**Probable M18 family aminopeptidase 2 (apeB), Pseudomonas aeruginosa**

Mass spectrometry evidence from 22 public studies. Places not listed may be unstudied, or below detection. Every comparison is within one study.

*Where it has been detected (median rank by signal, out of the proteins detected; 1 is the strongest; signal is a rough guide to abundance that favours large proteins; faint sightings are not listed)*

- cultured cells (Pseudomonas aeruginosa with Pseudomonas phage WCHPA-P1) — no. 650 of 3400 (1 study)
- cultured cells (Pseudomonas aeruginosa with Pseudomonas phage phiKZ) — no. 890 of 3000 (2 studies, 810 to 980)
- cultured cells — no. 900 of 2700 (18 studies, middle half 690 to 960)
- pellicle biofilm — no. 750 of 1800 (1 study)
- intracellular in epithelial cells (Pseudomonas aeruginosa with Homo sapiens) — no. 1700 of 4200 (1 study)

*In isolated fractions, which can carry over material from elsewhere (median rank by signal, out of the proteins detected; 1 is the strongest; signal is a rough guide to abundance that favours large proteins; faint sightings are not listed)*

- cultured cells, extracellular vesicles — no. 250 of 1500 (2 studies, 210 to 300)

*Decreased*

- transition to carbon starvation (immediately after switch) vs 48 h nitrogen starvation, in Pseudomonas aeruginosa UCBPP-PA14 cells in MOPS minimal medium: 2.1× (n=4)
- 24 h carbon starvation (after nitrogen starvation) vs 48 h nitrogen starvation, in Pseudomonas aeruginosa UCBPP-PA14 cells in MOPS minimal medium: 1.8× (n=4)